Bos taurus LMAN2L, VIP36-like protein [Q2HJD1]

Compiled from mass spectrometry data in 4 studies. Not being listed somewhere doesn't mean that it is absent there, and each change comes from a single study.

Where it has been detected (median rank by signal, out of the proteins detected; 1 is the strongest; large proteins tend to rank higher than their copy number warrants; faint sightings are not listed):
arcuate nucleus | #2200 of 4300 (1 study)
anterior pituitary | #2500 of 3800 (1 study)
kidney | #3100 of 5200 (1 study)
myoblasts | #3300 of 4800 (1 study)